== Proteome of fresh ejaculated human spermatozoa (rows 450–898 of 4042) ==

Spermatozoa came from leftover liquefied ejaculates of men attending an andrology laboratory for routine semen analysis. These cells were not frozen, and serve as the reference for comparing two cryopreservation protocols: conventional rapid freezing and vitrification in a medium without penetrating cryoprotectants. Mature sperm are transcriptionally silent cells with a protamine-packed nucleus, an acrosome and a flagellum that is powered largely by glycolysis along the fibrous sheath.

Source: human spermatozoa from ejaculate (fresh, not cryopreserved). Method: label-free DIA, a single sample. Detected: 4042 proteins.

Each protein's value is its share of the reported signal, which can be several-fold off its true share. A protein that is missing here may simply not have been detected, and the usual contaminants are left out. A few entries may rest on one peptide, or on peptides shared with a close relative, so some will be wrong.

PSAP: 350 ppm; REEP6: 350 ppm; RPL11: 350 ppm; RPS27: 350 ppm; COPB2: 350 ppm; COX6B1: 340 ppm; MPO: 340 ppm; ACADS: 340 ppm; PRKCSH: 340 ppm; EIF4H: 340 ppm; TMCO2: 340 ppm; ATP2A2: 340 ppm; NDRG1: 340 ppm; NUP210: 340 ppm; POR: 340 ppm; SLC2A5: 340 ppm; ANXA1: 340 ppm; ACP1: 340 ppm; MAP2K2: 340 ppm; PDLIM5: 340 ppm; ARHGDIA: 340 ppm; PPP1R7: 340 ppm.
PRMT5: 340 ppm; HNRNPA3: 340 ppm; PABPC1: 340 ppm; ACTL7A: 340 ppm; KLHL10: 340 ppm; NME7: 340 ppm; ALDOC: 340 ppm; PSMC3: 340 ppm; FSIP2: 330 ppm; PSMD7: 330 ppm; SPAG6: 330 ppm; ACSL3: 330 ppm; H2AB2: 330 ppm; GARIN4: 330 ppm; PTDSS2: 330 ppm; CIMAP1A: 330 ppm; B2M: 330 ppm; HADH: 330 ppm; SUCLA2: 330 ppm; STT3A: 330 ppm; PSMD8: 330 ppm; UQCRQ: 330 ppm.
TXNDC17: 320 ppm; PSMD3: 320 ppm; TIMP3: 320 ppm; MARS1: 320 ppm; CYB5R2: 320 ppm; SPANXA1: 320 ppm; DLST: 320 ppm; COPB1: 320 ppm; PFN2: 320 ppm; ACLY: 320 ppm; MOGS: 320 ppm; MYL6: 320 ppm; HVCN1: 320 ppm; NPNT: 320 ppm; ADAM32: 320 ppm; SEC22B: 320 ppm; ECM1: 320 ppm; EEF1B2: 320 ppm; CYLC2: 320 ppm; RPL35: 320 ppm; PA2G4: 320 ppm; AP1B1: 310 ppm.
PHB1: 310 ppm; ROPN1L: 310 ppm; NDUFV1: 310 ppm; IARS1: 310 ppm; RPL13A: 310 ppm; RCN2: 310 ppm; PSMC4: 310 ppm; GEMIN4: 310 ppm; SPATA31D1: 310 ppm; PRPS2: 310 ppm; GHITM: 310 ppm; PFN3: 310 ppm; ATP1B3: 310 ppm; RPS11: 300 ppm; PCYOX1: 300 ppm; MPST: 300 ppm; SUGT1: 300 ppm; YARS1: 300 ppm; TMEM126A: 300 ppm; DCDC2C: 300 ppm; TEX101: 300 ppm; CSNK2A1: 300 ppm.
PSMD2: 300 ppm; NARS1: 300 ppm; FAAH: 300 ppm; AKR1E2: 300 ppm; PGRMC1: 300 ppm; CKMT1A: 300 ppm; EIF4A2: 300 ppm; CYLC1: 300 ppm; PARK7: 300 ppm; ACOT13: 300 ppm; CPD: 290 ppm; CHID1: 290 ppm; GDI2: 290 ppm; PGK1: 290 ppm; FSCN3: 290 ppm; HNRNPA2B1: 290 ppm; PHPT1: 290 ppm; AARS1: 290 ppm; HNRNPU: 290 ppm; MFGE8: 290 ppm; OTUB1: 290 ppm; SLC25A10: 290 ppm.
CD55: 290 ppm; PRPS1: 290 ppm; PSMA3: 290 ppm; IQUB: 290 ppm; SPMIP5: 290 ppm; VAPA: 290 ppm; DNAH10: 280 ppm; NUP205: 280 ppm; ANXA5: 280 ppm; CFAP77: 280 ppm; YWHAG: 280 ppm; SLC25A4: 280 ppm; TECR: 280 ppm; EIF6: 280 ppm; RPS17: 280 ppm; PDHA1: 280 ppm; AGRN: 280 ppm; MXRA5: 280 ppm; APRT: 280 ppm; SBDS: 280 ppm; TUFM: 280 ppm; KARS1: 280 ppm.
CRYAB: 280 ppm; REEP5: 280 ppm; XPO7: 280 ppm; HM13: 280 ppm; DHRS7: 280 ppm; DNAJB11: 280 ppm; TPTE: 280 ppm; ANXA6: 280 ppm; RAC1: 280 ppm; AZU1: 280 ppm; SULT2B1: 280 ppm; TMEM161B: 280 ppm; ETFB: 280 ppm; PSMB1: 270 ppm; NUP88: 270 ppm; RPL27: 270 ppm; CBR1: 270 ppm; VPS13A: 270 ppm; SYNJ2BP: 270 ppm; RPL12: 270 ppm; HAS1: 270 ppm; TEKTL1: 270 ppm.
MSLN: 270 ppm; MPDU1: 270 ppm; MDK: 270 ppm; FHL1: 270 ppm; ABHD10: 270 ppm; PEX11B: 270 ppm; NUP155: 270 ppm; HEXA: 270 ppm; SARS1: 270 ppm; FXR1: 270 ppm; RPL35A: 270 ppm; RPS15A: 270 ppm; QARS1: 270 ppm; IL4I1: 270 ppm; USP14: 270 ppm; ABHD16A: 270 ppm; TEKTIP1: 260 ppm; NAGK: 260 ppm; GOT2: 260 ppm; EIF2S1: 260 ppm; SMS: 260 ppm; PSMD1: 260 ppm.
AHCY: 260 ppm; RAB3D: 260 ppm; GARS1: 260 ppm; NUCB2: 260 ppm; USP7: 260 ppm; SUMO3/SUMO2/SUMO4: 260 ppm; IRGC: 260 ppm; RSPH1: 260 ppm; RAP1A: 260 ppm; CPE: 250 ppm; NUDC: 250 ppm; SPATA19: 250 ppm; IDH3A: 250 ppm; NDUFA4: 250 ppm; SPATA18: 250 ppm; FAM170A: 250 ppm; SPR: 250 ppm; ACTB: 250 ppm; HACD3: 250 ppm; PATE3: 250 ppm; MYCBP: 250 ppm; PDHX: 250 ppm.
KPNA6: 250 ppm; SPMIP9: 250 ppm; DNAL1: 250 ppm; ATP5PB: 250 ppm; BGN: 250 ppm; SEC11A: 250 ppm; DNAL4: 250 ppm; RPL36AL: 240 ppm; BAG6: 240 ppm; PPP6C: 240 ppm; AQP7: 240 ppm; RPL3: 240 ppm; MLEC: 240 ppm; LANCL1: 240 ppm; PSMC5: 240 ppm; CIAPIN1: 240 ppm; FKBP11: 240 ppm; SPAM1: 240 ppm; IGHG2: 240 ppm; PSMA5: 240 ppm; GPC3: 240 ppm; TSSK6: 240 ppm.
EIF3L: 240 ppm; CAMK2D: 240 ppm; UCHL3: 240 ppm; GLB1L: 240 ppm; PSMD6: 240 ppm; EBP: 240 ppm; PGAM2: 230 ppm; TSBP1: 230 ppm; RPSA2/RPSA: 230 ppm; LEFTY1: 230 ppm; RPL10A: 230 ppm; ETFA: 230 ppm; GSPT2: 230 ppm; ACTL9: 230 ppm; TPP2: 230 ppm; SDHD: 230 ppm; YWHAB: 230 ppm; TUBB: 230 ppm; CPT2: 230 ppm; MYG1: 230 ppm; PEBP1: 230 ppm; FAM91A1: 230 ppm.
FARSB: 230 ppm; PPM1A: 230 ppm; PRKDC: 230 ppm; RSPH6A: 230 ppm; HEXB: 230 ppm; SEPTIN12: 230 ppm; WDR77: 230 ppm; ATP2B4: 230 ppm; TSSK2: 220 ppm; SDF2L1: 220 ppm; CRISP2: 220 ppm; LYPLA1: 220 ppm; RPS12: 220 ppm; SH3GLB1: 220 ppm; GNB2: 220 ppm; PSMA6: 220 ppm; RPS13: 220 ppm; ARFIP1: 220 ppm; SNX1: 220 ppm; MAL2: 220 ppm; PTRHD1: 220 ppm; PRELP: 220 ppm.
HPRT1: 220 ppm; LMNA: 220 ppm; ARL3: 220 ppm; ARL8B: 220 ppm; VKORC1L1: 220 ppm; ARL2: 220 ppm; BOD1L2: 220 ppm; DNAJA4: 220 ppm; ACSBG2: 220 ppm; BCAP31: 220 ppm; SPAG8: 220 ppm; AIMP2: 220 ppm; GET3: 220 ppm; NPEPPS: 220 ppm; CDC37: 220 ppm; NUP62: 220 ppm; DYNLL1: 220 ppm; AAAS: 220 ppm; TUBA1C: 220 ppm; LBR: 220 ppm; SEC61B: 210 ppm; MPC1L: 210 ppm.
SUCLG1: 210 ppm; KPNA3: 210 ppm; DEFB129: 210 ppm; REG3G: 210 ppm; NCSTN: 210 ppm; NME5: 210 ppm; BRI3BP: 210 ppm; SMC3: 210 ppm; RAB7A: 210 ppm; CTSG: 210 ppm; TEX50: 210 ppm; VPS35: 210 ppm; ALDH1A3: 210 ppm; CBY2: 210 ppm; SEPTIN7: 210 ppm; USP4: 210 ppm; UGDH: 210 ppm; HBA1: 210 ppm; PTPA: 210 ppm; WFDC9: 210 ppm; NIT1: 210 ppm; PACRG: 210 ppm.
LTA4H: 200 ppm; PDCD6IP: 200 ppm; RAB14: 200 ppm; PEX11G: 200 ppm; POTEF/POTEI/POTEJ/…: 200 ppm; SLC25A19: 200 ppm; DAZAP1: 200 ppm; TBCB: 200 ppm; BSG: 200 ppm; NME8: 200 ppm; SERPINB6: 200 ppm; HNRNPC: 200 ppm; CRELD2: 200 ppm; IVD: 200 ppm; CUL3: 200 ppm; RTN4: 200 ppm; APOO: 200 ppm; FLT1: 200 ppm; SAR1B: 200 ppm; RPL26: 200 ppm; HDAC6: 200 ppm; NPC2: 200 ppm.
SFN: 200 ppm; LGALS1: 200 ppm; CDC42: 200 ppm; CLMN: 200 ppm; DYNLRB2: 200 ppm; PAFAH1B1: 200 ppm; DDX17: 200 ppm; TXNL1: 200 ppm; WDR35: 190 ppm; ATP5MK: 190 ppm; ZPBP2: 190 ppm; DNAJB1: 190 ppm; IMPA1: 190 ppm; GDE1: 190 ppm; ARRDC5: 190 ppm; ECH1: 190 ppm; EEF1E1: 190 ppm; NDUFA6: 190 ppm; RPL34: 190 ppm; RIC8A: 190 ppm; DNAH12: 190 ppm; GPNMB: 190 ppm.
FNDC8: 190 ppm; RPL23: 190 ppm; RPS15: 190 ppm; TSKS: 190 ppm; ELANE: 190 ppm; DTYMK: 190 ppm; ERO1B: 190 ppm; GCN1: 190 ppm; ABHD14B: 190 ppm; DCTN2: 190 ppm; SND1: 190 ppm; RAB6A: 190 ppm; SURF4: 190 ppm; COPS2: 190 ppm; DGUOK: 190 ppm; RDH11: 190 ppm; RPL5: 180 ppm; DNAH2: 180 ppm; EFCAB3: 180 ppm; DCTN1: 180 ppm; HSPA4: 180 ppm; NUP98: 180 ppm.
LCP1: 180 ppm; NDUFS1: 180 ppm; IZUMO3: 180 ppm; HSD17B10: 180 ppm; ELOC: 180 ppm; KRT8: 180 ppm; TOP2A: 180 ppm; RTCB: 180 ppm; HNRNPH1: 180 ppm; STOML2: 180 ppm; PIP4K2C: 180 ppm; RPS7: 180 ppm; PPP3CA: 180 ppm; EFHB: 180 ppm; DNAH7: 180 ppm; TUBA4A: 180 ppm; ABCB6: 180 ppm; IARS2: 180 ppm; NDUFA2: 180 ppm; SERPINA5: 180 ppm; RPL23A: 180 ppm; MACROH2A1: 180 ppm.
CCDC17: 180 ppm; STK39: 180 ppm; ERP29: 180 ppm; ARPC4: 170 ppm; AK7: 170 ppm; LNPK: 170 ppm; DKKL1: 170 ppm; TM9SF4: 170 ppm; VTN: 170 ppm; HNRNPD: 170 ppm; RPS23: 170 ppm; ADAM10: 170 ppm; APOE: 170 ppm; ACAA2: 170 ppm; MYL12B/MYL12A: 170 ppm; FDPS: 170 ppm; MTHFD1: 170 ppm; MAPK1: 170 ppm; CAP1: 170 ppm; RPL30: 170 ppm; FARSA: 170 ppm; IDE: 170 ppm.
HTRA1: 170 ppm; PGM3: 170 ppm; RAB28: 170 ppm; BRK1: 170 ppm; PSMB7: 170 ppm; PPP4R1: 170 ppm; NDUFS3: 170 ppm; CFAP52: 170 ppm; PGAM5: 170 ppm; CORO1B: 170 ppm; HINT3: 170 ppm; XRCC5: 170 ppm; DHX9: 170 ppm; HSD17B4: 170 ppm; PRSS37: 170 ppm; DEFB132: 170 ppm; MAT2A: 170 ppm; EPHX2: 170 ppm; PMVK: 170 ppm; CARS1: 170 ppm; ACADVL: 170 ppm; NDUFA10: 170 ppm.
SUN5: 170 ppm; SMPD4: 170 ppm; GSR: 170 ppm; GSPT1: 170 ppm; GPX1: 170 ppm; PPM1G: 160 ppm; BPNT1: 160 ppm; FLNB: 160 ppm; AP2B1: 160 ppm.